== Daphnia magna APZ42_027762 – Ribonucleoside-diphosphate reductase [A0A0P5ESK7] ==

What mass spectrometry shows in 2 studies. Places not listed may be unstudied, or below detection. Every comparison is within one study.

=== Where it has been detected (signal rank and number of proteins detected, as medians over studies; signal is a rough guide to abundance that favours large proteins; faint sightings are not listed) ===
whole body [no. 1200 of 4400 (1 study)]
whole organism [no. 960 of 2300 (1 study)]
gut [no. 2000 of 5000 (1 study)]